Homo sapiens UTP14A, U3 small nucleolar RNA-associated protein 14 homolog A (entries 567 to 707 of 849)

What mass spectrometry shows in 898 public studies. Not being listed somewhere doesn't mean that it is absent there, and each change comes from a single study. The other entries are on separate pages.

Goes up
• human FreeStyle 293-F (HEK293) suspension cells | AAV5 triple transfection (72 h) vs mock transfection | 4.9x (n=3)
• human Flp-In T-REx HEK293 cells inducibly expressing V5-FLAG-tagged GCase or empty vector | L444P GCase overexpression vs empty vector | 1.3x (n=2)
• human HEK293T cells | cPDS vs untreated | 1.5x (n=5)
• human HFF-1 foreskin fibroblasts | HCMV infection (72 h) vs mock, in wild-type cells | 1.5x (n=4)
• human HMC3 microglial cells | narciclasine (24 h) vs DMSO | 1.6x (n=3)
• human HT-29 colorectal adenocarcinoma cells | 50 µM mitragynine (24 h) vs DMSO vehicle | 2.2x (n=5)
• human induced pluripotent stem cells 201B7 vs human dermal fibroblasts HDF1388 in culture | iPSC 201B7 vs parental dermal fibroblasts | 3.6x (n=3)
• human induced pluripotent stem cells differentiated into keratinocytes in culture | passage 0 vs day 17 of differentiation | 1.8x (n=5)
• immune cell-depleted cell pellets (tumor, hepatocyte and stromal cells) from liver tissue of patients with hepatocellular carcinoma | hepatocellular carcinoma tumor vs adjacent non-tumorous liver | 1.9x (n=29)
• IL-2 expanded human MAIT cells isolated from blood and cultured | stimulation (anti-CD3/CD28, IL-12, IL-18, 18 h) vs IL-2 only | 1.7x (n=4)
• human NB1 neuroblastoma cells | ALKAL2 with lorlatinib vs ALKAL2 alone, 24 h | 1.5x (n=2)
• laser-microdissected cells from formalin-fixed prostate tissue of a patient with signet ring cell carcinoma | signet ring carcinoma cells vs non-cancerous epithelial cells | 2.1x (n=3)
• human induced pluripotent stem cell-derived retinal pigment epithelium monolayers | 12 h after enzymatic dissociation vs undissociated monolayer | 1.8x (n=3)
• human induced pluripotent stem cell-derived retinal pigment epithelium monolayers | 48 h after enzymatic dissociation vs undissociated monolayer | 2.1x (n=3)
• chromatin fraction of human U2OS cells | H2O2 (60 min) vs untreated | 1.8x (n=4)
• human UM-Chor1 chordoma cells expressing Cas9 | TBXT-inhibiting DARPin D4 vs control DARPin E3_5, both with non-targeting sgRNA | 1.7x (n=3)
• human WaGa Merkel cell carcinoma cells | TA shRNA knockdown vs wild type (10 days) | 1.8x (n=3)

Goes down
• human 22Rv1 prostate cancer cells vs human RWPE-1 benign prostate epithelial cells | 22Rv1 prostate cancer cells vs benign RWPE-1 cells, both in MEM | 2.3x (n=3)
• human A549 cells | PR8 wild-type influenza A virus infection vs mock | 2.1x (n=6)
• human A549 cells | PR8 virus with NS1 F103/M106 infection vs mock | 2.5x (n=6)
• human ASC/TERT1 adipose-derived mesenchymal stem cells carrying an empty vector | osteogenic induction for 14 days vs growth medium (day 0), mock control cells | 1.8x (n=3)
• chromatin fraction of human BLaER1 cells | 24 h after induction vs uninduced, both DMSO vehicle | 3.4x (n=3)
• primary human brain microvascular endothelial cells expanded in culture | 100 µM paraquat (24 h) vs untreated | 1.7x (n=3)
• brain organoids derived from human induced pluripotent stem cells | prototypic OROV BeAn infection vs mock | quantified only in Mock (n=3)
• brain organoids derived from human induced pluripotent stem cells | novel reassortant OROV infection vs mock | quantified only in Mock (n=3)
• human cerebral organoids derived from stem cells | day 25 vs day 0 of differentiation | 1.7x (n=4)
• human cerebral organoids derived from stem cells | day 43 vs day 0 of differentiation | 2.2x (n=4)
• human cerebral organoids derived from stem cells | day 70 vs day 0 of differentiation | 2.5x (n=4)
• human cerebral organoids derived from stem cells | day 120 vs day 0 of differentiation | 2.3x (n=4)
• 10-week cortical organoids differentiated from human induced pluripotent stem cells vs human induced pluripotent stem cells (UCLiOO017-A-1 line) | cortical organoids (IDMA medium) vs undifferentiated iPSCs | 64x (n=3)
• cultured human cells | STM METTL3 inhibitor vs DMSO | 1.4x (n=4)
• human neural stem cells differentiated in culture for 14 days vs human neural stem cells in culture | 14 days of differentiation (PBS) vs undifferentiated | 1.9x (n=3)
• embryoid bodies differentiated from human H9 embryonic stem cells vs human H9 embryonic stem cells | embryoid body differentiation vs undifferentiated stem cells | 1.3x (n=3)
• embryoid bodies differentiated from human HS980 embryonic stem cells vs human HS980 embryonic stem cells | embryoid body differentiation vs undifferentiated stem cells | 1.6x (n=3)
• FACS-sorted erythroid cells from in vitro differentiation of human CD34+ hematopoietic stem and progenitor cells | orthochromatic stage vs polychromatophilic stage | 1.8x (n=4)
• human EW-7 Ewing sarcoma cells with doxycycline-inducible EWSR1-FLI1 shRNA | doxycycline-induced EWSR1-FLI1 knockdown vs untreated | 1.8x (n=3)
• human gingival fibroblasts cultured in vitro | HSV-1 infection 36 h vs 0 h | 2x (n=3)
• human gingival fibroblasts cultured in vitro | HSV-1 infection 48 h vs 0 h | 1.9x (n=3)
• human gingival fibroblasts cultured in vitro | HSV-1 infection 72 h vs 0 h | 1.8x (n=3)
• human HCC827 lung adenocarcinoma cells | gefitinib-resistant HCC827/GR vs parental HCC827 | 2.3x (n=3)
• human HCT116 colorectal cancer cells | CSC-enriched spheroids in serum-free 3D culture vs adherent parental cells in serum-containing medium | 2x (n=3)
• human HEK293 cells | AOX expression in COX6B1 knockout vs COX6B1 knockout | 1.5x (n=3)
• human HEK293T cells | chronic heat stress 39 °C for 4 days vs 37 °C, wild type | 1.5x (n=3)
• human HEK293T cells | chronic heat stress 39 °C for 4 days vs 37 °C, Hsp90α knockout | 2.5x (n=3)
• human HEK293T cells | chronic heat stress 39 °C for 4 days vs 37 °C, Hsp90β knockout | 2x (n=3)
• CD34-positive hematopoietic stem cells from mobilized peripheral blood of healthy donors, expanded in vitro | 14 days on 2D polystyrene vs day 0 | 1.7x (n=4)
• CD34-positive hematopoietic stem cells from mobilized peripheral blood of healthy donors, expanded in vitro | 14 days on 3D PDMS scaffolds vs day 0 | 2.2x (n=4)
• human hematopoietic stem cells cultured ex vivo | day 11 vs day 7 of culture | 2.4x (n=4)
• immortalized human gingival keratinocyte HGEK-16 cells | HK83 Δtle5 Δglh vs wild-type HK83, both with A. actinomycetemcomitans JP2 | 3.7x (n=6)
• human HT-1080 fibrosarcoma cells | miR-940 overexpression vs control pre-miR transfection | 1.8x (n=4)
• human hTERT RPE-1 retinal pigment epithelial cells | ionizing radiation-induced senescence vs proliferating cells | 2.3x (n=4)
• human Huh7.5 hepatoma cells transduced with lentivirus | Zika virus infection vs mock, in empty-vector control cells | 6.3x (n=4)
• human Huh7.5 hepatoma cells transduced with lentivirus | dengue virus 2 infection vs mock, in empty-vector control cells | 4.3x (n=5)
• human imBMEP-A immortalized bone marrow erythroid progenitor cells | day 7 vs day 0 of differentiation | 12x (n=8)
• proliferative early-passage human IMR90 lung fibroblasts | Inflachromene (5 days) vs untreated | 1.6x (n=3)
• proliferative early-passage human IMR90 lung fibroblasts | DMAG-17 (3 days) vs untreated | 2x (n=3)
• induced hepatocytes differentiated from human iPSCs in culture vs human induced pluripotent stem cells | induced hepatocytes vs iPSCs, both control | 3.8x (n=5)
• human hiPSC-derived Ngn2-induced neurons vs human hiPSCs | Ngn2-induced neurons (18 days) vs hiPSCs | 7.7x (n=2)
• human iPSC-derived NGN2-induced glutamatergic neurons | differentiation time point 10 vs time point 1 | 2.3x (n=2)
• H9 human embryonic stem cells differentiating into induced neurons by NGN2 induction | day 1 vs day 0 of neuronal differentiation | 1.5x (n=2)
• H9 human embryonic stem cells differentiating into induced neurons by NGN2 induction | day 2 vs day 0 of neuronal differentiation | 2x (n=2)
• H9 human embryonic stem cells differentiating into induced neurons by NGN2 induction | day 4 vs day 0 of neuronal differentiation | 1.9x (n=2)
• H9 human embryonic stem cells differentiating into induced neurons by NGN2 induction | day 6 vs day 0 of neuronal differentiation | 2.3x (n=2); this study has 3 more such comparisons
• human iPSC-derived NGN2-induced glial-free excitatory neurons (igNeurons) differentiated from iPSCs | 9 days of differentiation vs undifferentiated iPSCs | 14x (n=3)
• human iPSC-derived cells carrying doxycycline-inducible NGN2, cultured feeder-free | day 7 of neuronal induction vs undifferentiated iPSCs | 3.9x (n=3)
• human iPSC-derived cells carrying doxycycline-inducible NGN2, cultured feeder-free | day 14 of neuronal induction vs undifferentiated iPSCs | 4.6x (n=3)
• human iPSC-derived cardiomyocytes | day 60 vs day 5 of maturation, wild type | 13x (n=3)
• human iPSC-derived cardiomyocytes | day 60 vs day 5 of maturation, cTnC D65A mutant | 5.4x (n=3)
• human iPSC-derived endothelial cells vs human induced pluripotent stem cells | iPSC-derived endothelial cells (day 21) vs undifferentiated iPSCs | 2.9x (n=3)
• human induced pluripotent stem cells differentiated into keratinocytes in culture | day 17 of differentiation vs day 0 | 3.5x (n=5)
• human KOLF2.1J iPSCs differentiated into neurons in culture | day 3 of neuronal differentiation vs undifferentiated iPSCs | 1.6x (n=5)
• human KOLF2.1J iPSCs differentiated into neurons in culture | day 7 of neuronal differentiation vs undifferentiated iPSCs | 3x (n=5)
• human KOLF2.1J iPSCs differentiated into neurons in culture | day 10 of neuronal differentiation vs undifferentiated iPSCs | 5x (n=5)
• human KOLF2.1J iPSCs differentiated into neurons in culture | day 14 of neuronal differentiation vs undifferentiated iPSCs | 5.8x (n=5); this study has 2 more such comparisons
• human NGN3-inducible iPSC-derived neurons (NGN3m line) differentiated in culture | day 3 vs day 0 of doxycycline-induced NGN3 differentiation | 1.6x (n=3)
• human iPSC-derived (KOLF2.1J) neurons differentiated for 21 days | H1N1 (MOI 5, 48 h) vs mock infection | 1.7x (n=3)
• human iPSC-derived (KOLF2.1J) neurons differentiated for 21 days | H1N1 (MOI 5, 5 days) vs mock infection | 1.9x (n=3)
• human iPSC-derived (KOLF2.1J) neurons differentiated for 21 days | HSV-1 (MOI 0.1, 5 days) vs mock infection | 2.3x (n=3)
• human iPSC-derived (KOLF2.1J) neurons differentiated for 21 days | HSV-1 (MOI 1, 5 days) vs mock infection | 2.1x (n=3)
• human Ff-I01 iPSCs differentiated into hepatocyte-like cells in 2D culture | day 11 of differentiation vs day 0 iPSCs | 1.5x (n=3)
• human Ff-I01 iPSCs differentiated into hepatocyte-like cells in 2D culture | day 13 of differentiation vs day 0 iPSCs | 1.7x (n=3)
• human Ff-I01 iPSCs differentiated into hepatocyte-like cells in 2D culture | day 17 of differentiation vs day 0 iPSCs | 2.2x (n=2)
• human Ff-I01 iPSCs differentiated into hepatocyte-like cells in 2D culture | day 21 of differentiation vs day 0 iPSCs | 3.1x (n=3)
• human jejunal enteroids derived from adult stem cells | apical-out suspension culture vs Matrigel culture, both in differentiation medium for 6 days | 7.5x (n=4)
• human K562 cells with SNORD91A gene inactivated | PMA vs untreated, in SNORD91A-inactivated cells | 1.5x (n=4)
• lysosomes isolated by Lyso-IP from human K562 CRISPRi cells (total lysosomal extract) | ATP6V1E1 knockdown vs non-targeting control | 1.9x (n=3)
• human K562 chronic myeloid leukemia cells and their imatinib-resistant derivative ImR | imatinib-resistant ImR vs parental K562, both drug-free | 1.5x (n=4)
• human LNCaP cells grown in charcoal-stripped serum medium | 10 nM R1881 vs ethanol vehicle | 1.7x (n=3)
• human LUHMES cells differentiated towards neurons in culture | day 15 of differentiation vs day 0, wild type | 4.6x (n=3)
• human MCF10A cells | TGF-β1 (10 days) vs untreated | 1.5x (n=2)
• human MCF7 breast cancer cells | long-term estrogen-deprived (LTED) cells in their own estrogen-free medium vs parental cells in normal medium | 1.5x (n=3)
• human MCF7 breast cancer cells | long-term estrogen deprivation vs parental regular medium | 1.9x (n=3)
• human MDA-MB-231 triple-negative breast cancer cells | cisplatin-resistant vs cisplatin-sensitive | 1.6x (n=3)
• human MDA-MB-231 breast cancer cells | palbociclib (7 days) vs DMSO, in serum-containing medium | 3.4x (n=2)
• human MDA-MB-231 breast cancer cells | palbociclib (7 days) vs DMSO, serum-free medium for the last 24 h | 2.3x (n=3)
• human MDA-MB-231 breast cancer cells | actinomycin D (18 h) vs untreated | quantified only in untreated (n=5)
• human MDA-MB-231 breast cancer cells vs human MCF-10A breast epithelial cells | MDA-MB-231 triple-negative breast cancer cells vs non-tumorigenic MCF-10A cells | 3x (n=9)
• human MO3.13 oligodendroglial cell line | PMA vs untreated | 1.7x (n=3)
• primary human myotubes differentiated in culture from skeletal muscle myoblasts in serum-free medium | day 10 vs day 1 of differentiation, with IGF1 | 1.8x (n=4)
• human NCI-H510 small cell lung cancer cells with doxycycline-inducible ONECUT2 | ONECUT2 induction with doxycycline vs uninduced | 1.6x (n=4)
• 3D neural stem cell spheroids derived from human SBAD2 iPSCs by neural induction vs human SBAD2 induced pluripotent stem cells | day 21 neural stem cells vs day 0 iPSCs | quantified only in hiPSC D0 (n=5)
• human OV231 ovarian cancer cells | wheldone (1 µM, 24 h) vs DMSO | 1.5x (n=3)
• human PaTu-8902 pancreatic cancer cells | 500 nM brequinar (24 h) vs DMSO | 1.9x (n=3)
• human PaTu-8902 pancreatic cancer cells | 5 uM brequinar (24 h) vs DMSO | 5.9x (n=3)
• human PaTu-8902 pancreatic cancer cells | 500 nM brequinar (7 days) vs DMSO | 4.1x (n=3)
• human PaTu-8902 pancreatic cancer cells | 5 uM brequinar (7 days) vs DMSO | 7x (n=3)
• human PaTu-8988T pancreatic cancer cells | 5 uM brequinar (24 h) vs DMSO | 4.3x (n=3)
• human RD-ES Ewing sarcoma cells with doxycycline-inducible EWSR1-FLI1 shRNA | doxycycline-induced EWSR1-FLI1 knockdown vs untreated | 1.6x (n=3)
• human ReNcell neural stem cells differentiated into neurons | day 3 vs day 0 of neuronal induction, 2D culture | 2.1x (n=2)
• human ReNcell neural stem cells differentiated into neurons | day 8 vs day 0 of neuronal induction, 2D culture | 3.1x (n=2)
• human ReNcell neural stem cells differentiated into neurons | day 18 vs day 0 of neuronal induction, 2D culture | 2.8x (n=2)
• human ReNcell neural stem cells differentiated into neurons | day 3 vs day 0 of neuronal induction, 3D culture | 2.1x (n=2); this study has 2 more such comparisons
• DNA-cross-linked proteins purified (PxP) from human RPE1 cells | 6 h recovery vs no recovery after 1.75 mM formaldehyde, wild type | 5.3x (n=3)
• human SH-SY5Y neuroblastoma cells | retinoic acid (7 days) vs vehicle | 1.5x (n=3)
• human SH-SY5Y neuroblastoma cells | differentiated vs undifferentiated, wild type | 2.1x (n=3)
• human SH-SY5Y neuroblastoma cells | retinoic acid in 10% FBS for 6 days vs undifferentiated | 1.7x (n=3)
• human SH-SY5Y neuroblastoma cells | retinoic acid then retinoic acid plus TPA in 10% FBS for 6 days vs undifferentiated | 1.6x (n=3)
• human SH-SY5Y neuroblastoma cells | retinoic acid in 3% FBS for 6 days vs undifferentiated | 1.9x (n=3)
• human SH-SY5Y neuroblastoma cells | retinoic acid then retinoic acid plus TPA in 3% FBS for 6 days vs undifferentiated | 2.1x (n=3)
• human pluripotent stem cells differentiating into cerebral organoids | 8 days vs 0 min of differentiation | 1.3x (n=4)
• human SW1222 colorectal cancer cells | hypoxia vs normoxia, both at pH 6.4 | 2x (n=3)
• human SW620 colorectal cancer cells | oxaliplatin vs untreated, both with scramble siRNA | 12x (n=3)
• human SW620 colorectal cancer cells | oxaliplatin vs untreated, both with OGT knockdown | 35x (n=3)
• human THP-1 cells | Semliki Forest virus infection vs mock | 1.6x (n=4)
• PMA-differentiated human THP-1 macrophages | MVA infection (12 h) vs mock-infected (12 h) | 1.9x (n=2)
• PMA-differentiated human THP-1 macrophages | MVA infection with cytosine arabinoside (12 h) vs mock-infected (12 h) | 1.7x (n=2)
• PMA-differentiated human THP-1 macrophages | heat-inactivated MVA (12 h) vs mock-infected (12 h) | 1.4x (n=2)
• PMA-differentiated human THP-1 macrophages vs human THP-1 cells | PMA-differentiated M0 macrophages vs undifferentiated THP-1 monocytes | 1.9x (n=3)
• human U1 promonocytic cells latently infected with HIV-1 | DON vs untreated | 1.9x (n=3)
• human U1 promonocytic cells latently infected with HIV-1 | DON plus prostratin vs untreated | 1.9x (n=3)
• human U937 promonocytic cells | DON vs untreated | 2x (n=3)
• human U937 promonocytic cells | DON plus prostratin vs untreated | 2.2x (n=3)
• human WI-38 fibroblast cells | aging vs control | 2.2x

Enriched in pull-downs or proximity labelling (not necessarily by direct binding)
• streptavidin pull-downs of biotinylated proteins from human A549 cells expressing BRD9-TurboID vs streptavidin pull-downs of biotinylated proteins from human A549 cells expressing mCherry-TurboID | BRD9-TurboID vs mCherry-TurboID control | 4.5x (n=3)
• GFP pull-downs from chromatin-enriched fractions of human cells | mutant GFP-ELOF1 pull-down vs GFP alone, untreated | 6.4x (n=4)
• GFP pull-downs from chromatin-enriched fractions of human cells | mutant GFP-ELOF1 pull-down vs GFP alone, after UV | 4.5x (n=4)
• RNA pull-downs from nuclear extract of human cultured cells | modified AMANZI A RNA pull-down vs sense control RNA pull-down | 3.6x (n=3)
• RNA pull-downs from nuclear extract of human cultured cells | unmodified AMANZI A RNA pull-down vs sense control RNA pull-down | 2.7x (n=3)
• RNA pull-downs from nuclear extract of human cultured cells | AMANZI G RNA pull-down vs sense control RNA pull-down | 5.1x (n=3)
• streptavidin pull-downs of biotinylated proteins from human cells with doxycycline-inducible TurboID fusions | RAF1 catalytic domain-TurboID vs GFP-TurboID, both in full medium | 2x (n=3)
• nuclear extract pull-downs from human diffuse midline glioma cells | CBX2 pull-down vs parental control | 3.1x (n=3)